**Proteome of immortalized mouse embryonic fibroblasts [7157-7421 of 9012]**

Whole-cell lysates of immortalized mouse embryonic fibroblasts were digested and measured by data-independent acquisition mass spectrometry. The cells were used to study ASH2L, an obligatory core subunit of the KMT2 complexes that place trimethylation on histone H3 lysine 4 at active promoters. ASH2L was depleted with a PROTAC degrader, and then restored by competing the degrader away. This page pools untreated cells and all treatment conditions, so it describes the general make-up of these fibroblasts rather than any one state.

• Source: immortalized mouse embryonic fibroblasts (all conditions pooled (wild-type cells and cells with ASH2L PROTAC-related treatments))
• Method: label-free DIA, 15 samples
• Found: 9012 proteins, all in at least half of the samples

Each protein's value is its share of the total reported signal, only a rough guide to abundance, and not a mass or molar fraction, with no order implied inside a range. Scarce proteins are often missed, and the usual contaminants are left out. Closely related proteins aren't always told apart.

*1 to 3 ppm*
gene name	accession	description
Abhd13	Q80UX8	Protein ABHD13
Abhd5	Q9DBL9	1-acylglycerol-3-phosphate O-acyltransferase ABHD5
Abraxas1	Q8BPZ8	BRCA1-A complex subunit Abraxas 1
Aebp2	Q9Z248	Zinc finger protein AEBP2
Aen	Q9CZI9	Apoptosis-enhancing nuclease
Aff1	O88573	AF4/FMR2 family member 1
Ahr	P30561	Aryl hydrocarbon receptor
Ak5	Q920P5	Adenylate kinase isoenzyme 5
Akap11	E9Q777	A kinase anchor protein 11
Als2cl	Q60I26	ALS2 C-terminal-like protein
Ankrd13c	Q3UX43	Ankyrin repeat domain-containing protein 13C
Arf3	P61205	ADP-ribosylation factor 3
Arhgap32	Q811P8	Rho GTPase-activating protein 32
Armc5	Q5EBP3	Armadillo repeat-containing protein 5
Arrb1	Q8BWG8	Beta-arrestin-1
Ash1l	Q99MY8	Histone-lysine N-methyltransferase ASH1L
Atf2	P16951	Cyclic AMP-dependent transcription factor ATF-2
Atp8b2	P98199	Phospholipid-transporting ATPase ID
Axin1	O35625	Axin-1
B3galnt1	Q920V1	UDP-GalNAc:beta-1,3-N-acetylgalactosaminyltransferase 1
Bace1	P56818	Beta-secretase 1
Bcar3	Q9QZK2	Breast cancer anti-estrogen resistance protein 3 homolog
Birc2	Q62210	Baculoviral IAP repeat-containing protein 2
Bmal1	Q9WTL8	Basic helix-loop-helix ARNT-like protein 1
Bmpr1a	P36895	Bone morphogenetic protein receptor type-1A
Bnc2	Q8BMQ3	Zinc finger protein basonuclin-2
Borcs8	Q9D6Y4	BLOC-1-related complex subunit 8
Cacnb3	P54285	Voltage-dependent L-type calcium channel subunit beta-3
Ccn3	Q64299	CCN family member 3
Cdca3	Q99M54	Cell division cycle-associated protein 3
Cdca5	Q9CPY3	Sororin
Cdk16	Q04735	Cyclin-dependent kinase 16
Cep85	Q8BMK0	Centrosomal protein of 85 kDa
Cgrrf1	Q8BMJ7	Cell growth regulator with RING finger domain protein 1
Chac2	Q9CQG1	Putative glutathione-specific gamma-glutamylcyclotransferase 2
Chtf8	P0CG15	Chromosome transmission fidelity protein 8 homolog
Cibar1	Q8BP22	CBY1-interacting BAR domain-containing protein 1
Ciz1	Q8VEH2	CDKN1A interacting zinc finger protein 1
Clec16a	Q80U30	Protein CLEC16A
Cptp	Q8BS40	Ceramide-1-phosphate transfer protein
Cracd	Q5PR69	Capping protein-inhibiting regulator of actin dynamics
Crcp	O35427	DNA-directed RNA polymerase III subunit RPC9
Cry1	P97784	Cryptochrome-1
Csgalnact2	Q8C1F4	Chondroitin sulfate N-acetylgalactosaminyltransferase 2
Cstpp1	Q8BHR8	Centriolar satellite-associated tubulin polyglutamylase complex regulator 1
Ctdsp1	P58466	Carboxy-terminal domain RNA polymerase II polypeptide A small phosphatase 1
Ctf1	Q60753	Cardiotrophin-1
Cwc25	Q9DBF7	Pre-mRNA-splicing factor CWC25 homolog
Cyp2j6	O54750	Cytochrome P450 2J6
Cyp39a1	Q9JKJ9	24-hydroxycholesterol 7-alpha-hydroxylase
D3Ertd751e	Q8BGN2	UPF0462 protein C4orf33 homolog
Dcp2	Q9CYC6	m7GpppN-mRNA hydrolase
Ddx59	Q9DBN9	Probable ATP-dependent RNA helicase DDX59
Dgkz	Q80UP3	Diacylglycerol kinase zeta
Dhrs3	O88876	Short-chain dehydrogenase/reductase 3
Dhx32	Q8BZS9	Putative pre-mRNA-splicing factor ATP-dependent RNA helicase DHX32
Dmac2	Q9D7K5	Distal membrane-arm assembly complex protein 2
Dnajc30	P59041	DnaJ homolog subfamily C member 30, mitochondrial
Dock6	Q8VDR9	Dedicator of cytokinesis protein 6
Dot1l	Q6XZL8	Histone-lysine N-methyltransferase, H3 lysine-79 specific
Dsn1	Q9CYC5	Kinetochore-associated protein DSN1 homolog
Dusp11	Q6NXK5	RNA/RNP complex-1-interacting phosphatase
Edem2	Q8BJT9	ER degradation-enhancing alpha-mannosidase-like protein 2
Edil3	O35474	EGF-like repeat and discoidin I-like domain-containing protein 3
Endog	O08600	Endonuclease G, mitochondrial
Entpd4	Q9DBT4	Ectonucleoside triphosphate diphosphohydrolase 4
Evl	P70429	Ena/VASP-like protein
Eya1	P97767	Protein phosphatase EYA1
Fabp7	P51880	Fatty acid-binding protein, brain
Fam110a	Q8R184	Protein FAM110A
Fam117a	Q7TNF9	Protein FAM117A
Fam210b	Q9D8B6	Protein FAM210B, mitochondrial
Fbh1	Q8K2I9	F-box DNA helicase 1
Fbxl12	Q9EPX5	F-box/LRR-repeat protein 12
Fbxo7	Q3U7U3	F-box only protein 7
Fbxw9	F8VPX2	F-box/WD repeat-containing protein 9
Fgfr2	P21803	Fibroblast growth factor receptor 2
Fhip2b	Q80YR2	FHF complex subunit HOOK-interacting protein 2B
Fibp	Q9JI19	Acidic fibroblast growth factor intracellular-binding protein
Fkrp	Q8CG64	Ribitol 5-phosphate transferase FKRP
Foxj3	Q8BUR3	Forkhead box protein J3
Gabpb1	Q00420	GA-binding protein subunit beta-1
Galc	P54818	Galactocerebrosidase
Galnt4	O08832	Polypeptide N-acetylgalactosaminyltransferase 4
Garem1	Q3UFT3	GRB2-associated and regulator of MAPK protein
Gatad1	Q920S3	GATA zinc finger domain-containing protein 1
Gatb	Q99JT1	Glutamyl-tRNA(Gln) amidotransferase subunit B, mitochondrial
Gpat3	Q8C0N2	Glycerol-3-phosphate acyltransferase 3
Gpatch2	Q7TQC7	G patch domain-containing protein 2
Hacl1	Q9QXE0	2-hydroxyacyl-CoA lyase 1
Hdhd5	Q91WM2	Haloacid dehalogenase-like hydrolase domain-containing 5
Hspb7	P35385	Heat shock protein beta-7
Iffo2	Q8R2V2	Intermediate filament family orphan 2
Ifih1	Q8R5F7	Interferon-induced helicase C domain-containing protein 1
Ifnar1	P33896	Interferon alpha/beta receptor 1
Ift57	Q8BXG3	Intraflagellar transport protein 57 homolog
Igfbp2	P47877	Insulin-like growth factor-binding protein 2
Igsf8	Q8R366	Immunoglobulin superfamily member 8
Ikbke	Q9R0T8	Inhibitor of nuclear factor kappa-B kinase subunit epsilon
Ikzf5	Q8BU00	Zinc finger protein Pegasus
Il10rb	Q61190	Interleukin-10 receptor subunit beta
Jak2	Q62120	Tyrosine-protein kinase JAK2
Kctd15	Q8K0E1	BTB/POZ domain-containing protein KCTD15
Kdm1b	Q8CIG3	Lysine-specific histone demethylase 1B
Kdm2b	Q6P1G2	Lysine-specific demethylase 2B
Klhl21	Q3U410	Kelch-like protein 21
Kmt2a	P55200	Histone-lysine N-methyltransferase 2A
Kmt2b	O08550	Histone-lysine N-methyltransferase 2B
Krt7	Q9DCV7	Keratin, type II cytoskeletal 7
Layn	Q8C351	Layilin
Leng1	Q9DB98	Leukocyte receptor cluster member 1 homolog
Limk2	O54785	LIM domain kinase 2
Lipt2	Q9D009	Octanoyl-[acyl-carrier-protein]:protein N-octanoyltransferase LIPT2, mitochondrial
Litaf	Q9JLJ0	Lipopolysaccharide-induced tumor necrosis factor-alpha factor homolog
Llgl2	Q3TJ91	LLGL scribble cell polarity complex component 2
Lrch1	P62046	Leucine-rich repeat and calponin homology domain-containing protein 1
Lrp12	Q8BUJ9	Low-density lipoprotein receptor-related protein 12
Lsm11	Q8BUV6	U7 snRNA-associated Sm-like protein LSm11
Ly96	Q9JHF9	Lymphocyte antigen 96
Lysmd1	Q9D0E3	LysM and putative peptidoglycan-binding domain-containing protein 1
Map9	Q3TRR0	Microtubule-associated protein 9
Mast2	Q60592	Microtubule-associated serine/threonine-protein kinase 2
Mast3	Q3U214	Microtubule-associated serine/threonine-protein kinase 3
Mb21d2	Q8C525	Nucleotidyltransferase MB21D2
Mblac2	Q8BL86	Acyl-coenzyme A thioesterase MBLAC2
Mef2d	Q63943	Myocyte-specific enhancer factor 2D
Metap1d	Q9CPW9	Methionine aminopeptidase 1D, mitochondrial
Mettl14	Q3UIK4	N(6)-adenosine-methyltransferase non-catalytic subunit METTL14
Mga	A2AWL7	MAX gene-associated protein
Mgme1	Q9CXC3	Mitochondrial genome maintenance exonuclease 1
Midn	Q3TPJ7	Midnolin
Mif4gd	Q3UBZ5	MIF4G domain-containing protein
Mllt3	A2AM29	Protein AF-9
MNCb-2990	Q9JJ93	Uncharacterized protein C14orf119 homolog
Mpnd	Q3TV65	MPN domain-containing protein
Mrm1	Q99J25	rRNA methyltransferase 1, mitochondrial
Mtatp6	P00848	ATP synthase F(0) complex subunit a
Mtmr4	Q91XS1	Phosphatidylinositol-3,5-bisphosphate 3-phosphatase MTMR4
Myl4	P09541	Myosin light chain 4
Myo19	Q5SV80	Unconventional myosin-XIX
Myom1	Q62234	Myomesin-1
Nacc2	Q9DCM7	Nucleus accumbens-associated protein 2
Ncoa1	P70365	Nuclear receptor coactivator 1
Ndufaf6	A2AIL4	NADH dehydrogenase (ubiquinone) complex I, assembly factor 6
Nhsl3	A2A7S8	NHS-like protein 3
Nicn1	Q9CQM0	Nicolin-1
Nlgn4l	B0F2B4	Neuroligin 4-like
Nmnat1	Q9EPA7	Nicotinamide/nicotinic acid mononucleotide adenylyltransferase 1
Nnmt	O55239	Nicotinamide N-methyltransferase
Nudt12	Q9DCN1	NAD-capped RNA hydrolase NUDT12
Nup210	Q9QY81	Nuclear pore membrane glycoprotein 210
Olfml2b	Q3V1G4	Olfactomedin-like protein 2B
Oma1	Q9D8H7	Metalloendopeptidase OMA1, mitochondrial
Orc2	Q60862	Origin recognition complex subunit 2
Ostm1	Q8BGT0	Osteopetrosis-associated transmembrane protein 1
Otub2	Q9CQX0	Ubiquitin thioesterase OTUB2
Otud5	Q3U2S4	OTU domain-containing protein 5
Oxnad1	Q8VE38	Oxidoreductase NAD-binding domain-containing protein 1
Papolg	Q6PCL9	Poly(A) polymerase gamma
Parp2	O88554	Poly [ADP-ribose] polymerase 2
Patz1	Q5NBY9	POZ (BTB) and AT hook-containing zinc finger 1
Pax9	P47242	Paired box protein Pax-9
Paxip1	Q6NZQ4	PAX-interacting protein 1
Pcgf2	P23798	Polycomb group RING finger protein 2
Pcgf5	Q3UK78	Polycomb group RING finger protein 5
Pcif1	P59114	mRNA (2'-O-methyladenosine-N(6)-)-methyltransferase
Pdgfc	Q8CI19	Platelet-derived growth factor C
Phrf1	A6H619	PHD and RING finger domain-containing protein 1
Pklr	P53657	Pyruvate kinase PKLR
Prag1	Q571I4	Inactive tyrosine-protein kinase PRAG1
Prss23	Q9D6X6	Serine protease 23
Pxylp1	Q8BHA9	2-phosphoxylose phosphatase 1
Q8R3Y5	Q8R3Y5	Uncharacterized protein C19orf47 homolog
Q99KU6	Q99KU6	Bombesin receptor-activated protein C6orf89 homolog
Rab11fip1	Q9D620	Rab11 family-interacting protein 1
Rab40c	Q8VHQ4	Ras-related protein Rab-40C
Rad51d	O55230	DNA repair protein RAD51 homolog 4
Ralgapa2	A3KGS3	Ral GTPase-activating protein subunit alpha-2
Rassf3	Q99P51	Ras association domain-containing protein 3
Rbm38	Q62176	RNA-binding protein 38
Rcc1l	Q9CYF5	RCC1-like G exchanging factor-like protein
Rgs19	Q9CX84	Regulator of G-protein signaling 19
Rhoj	Q9ER71	Rho-related GTP-binding protein RhoJ
Rhoq	Q8R527	Rho-related GTP-binding protein RhoQ
Rnf170	Q8CBG9	E3 ubiquitin-protein ligase RNF170
Rspry1	Q8BVR6	RING finger and SPRY domain-containing protein 1
Runx3	Q64131	Runt-related transcription factor 3
Rusc1	Q8BG26	AP-4 complex accessory subunit RUSC1
Rwdd2b	Q99M03	RWD domain-containing protein 2B
Samtor	Q8BXK4	S-adenosylmethionine sensor upstream of mTORC1
Sass6	Q80UK7	Spindle assembly abnormal protein 6 homolog
Scaper	B2RXS3	S phase cyclin A-associated protein in the ER
Secisbp2	Q3U1C4	Selenocysteine insertion sequence-binding protein 2
Sergef	Q80YD6	Secretion-regulating guanine nucleotide exchange factor
Setx	A2AKX3	Probable helicase senataxin
Sfxn5	Q925N0	Sideroflexin-5
Sgf29	Q9DA08	SAGA-associated factor 29
Siva1	O54926	Apoptosis regulatory protein Siva
Slc10a7	Q5PT53	Sodium/bile acid cotransporter 7
Slc20a1	Q61609	Sodium-dependent phosphate transporter 1
Slc29a3	Q99P65	Equilibrative nucleoside transporter 3
Smim7	Q5RKS2	Small integral membrane protein 7
Smyd4	Q8BTK5	Protein-lysine N-methyltransferase SMYD4
Snrk	Q8VDU5	SNF-related serine/threonine-protein kinase
Srgap3	Q812A2	SLIT-ROBO Rho GTPase-activating protein 3
Srxn1	Q9D975	Sulfiredoxin-1
Sspn	Q62147	Sarcospan
St3gal1	P54751	CMP-N-acetylneuraminate-beta-galactosamide-alpha-2,3-sialyltransferase 1
Stat2	Q9WVL2	Signal transducer and activator of transcription 2
Taf1	Q80UV9	Transcription initiation factor TFIID subunit 1
Taf3	Q5HZG4	Transcription initiation factor TFIID subunit 3
Taf6l	Q8R2K4	TAF6-like RNA polymerase II p300/CBP-associated factor-associated factor 65 kDa subunit 6L
Tango2	P54797	Transport and Golgi organization 2 homolog
Tbc1d12	Q6A039	TBC1 domain family member 12
Tbc1d20	Q9D9I4	TBC1 domain family member 20
Tecpr2	Q3UH45	Tectonin beta-propeller repeat containing 2
Terf2	O35144	Telomeric repeat-binding factor 2
Terf2ip	Q91VL8	Telomeric repeat-binding factor 2-interacting protein 1
Tex2	Q6ZPJ0	Testis-expressed protein 2
Tfb1m	Q8JZM0	Dimethyladenosine transferase 1, mitochondrial
Tgtp2	Q3T9E4	T-cell-specific guanine nucleotide triphosphate-binding protein 2
Thap12	Q9CUX1	52 kDa repressor of the inhibitor of the protein kinase
Tiam2	Q6ZPF3	Rho guanine nucleotide exchange factor TIAM2
Timeless	Q9R1X4	Protein timeless homolog
Tlcd3a	Q5ND56	TLC domain-containing protein 3A
Tmem127	Q8BGP5	Transmembrane protein 127
Tmem143	Q8VD26	Transmembrane protein 143
Tmem175	Q9CXY1	Endosomal/lysosomal proton channel TMEM175
Tmem184b	Q8BG09	Transmembrane protein 184B
Tmem260	Q8BMD6	Protein O-mannosyl-transferase TMEM260
Tmem39b	Q810L4	Transmembrane protein 39B
Tmem47	Q9JJG6	Transmembrane protein 47
Tnfrsf12a	Q9CR75	Tumor necrosis factor receptor superfamily member 12A
Tnmd	Q9EP64	Tenomodulin
Tp53	P02340	Cellular tumor antigen p53
Traf3ip2	Q8N7N6	E3 ubiquitin ligase TRAF3IP2
Traf6	P70196	TNF receptor-associated factor 6
Trpm4	Q7TN37	Transient receptor potential cation channel subfamily M member 4
Ttc14	Q9CSP9	Tetratricopeptide repeat protein 14
Ttc38	A3KMP2	Tetratricopeptide repeat protein 38
Ttc7b	E9Q6P5	Tetratricopeptide repeat protein 7B
Txndc11	Q8K2W3	Thioredoxin domain-containing protein 11
Txndc16	Q7TN22	Thioredoxin domain-containing protein 16
Tyk2	Q9R117	Non-receptor tyrosine-protein kinase TYK2
Ugt1a7	Q6ZQM8	UDP-glucuronosyltransferase 1A7
Urgcp	Q5NCI0	Up-regulator of cell proliferation
Usp35	M0QWN7	ubiquitinyl hydrolase 1
Wdcp	Q6NV72	WD repeat and coiled-coil-containing protein
Wnt5a	P22725	Protein Wnt-5a
Wtip	Q7TQJ8	Wilms tumor protein 1-interacting protein
Xpc	P51612	DNA repair protein complementing XP-C cells homolog
Zbtb12	Q9Z150	Zinc finger and BTB domain containing 12
Zbtb7a	O88939	Zinc finger and BTB domain-containing protein 7A
Zbtb7b	Q64321	Zinc finger and BTB domain-containing protein 7B
Zdhhc16	Q9ESG8	Palmitoyltransferase ZDHHC16
Zer1	Q80ZJ6	Protein zer-1 homolog
Zfp407	G3UVV3	Zinc finger protein 407
Zfp433	A0A0J9YUD4	Zinc finger protein 433
Zmym3	Q9JLM4	Zinc finger MYM-type protein 3
Znf131	Q8K3J5	Zinc finger protein 131
Znf385a	Q8VD12	Zinc finger protein 385A
Znf740	Q6NZQ6	Zinc finger protein 740
Znf768	Q8R0T2	Zinc finger protein 768
Zscan21	Q07231	Zinc finger and SCAN domain-containing protein 21
Zscan26	Q5RJ54	Zinc finger and SCAN domain-containing protein 26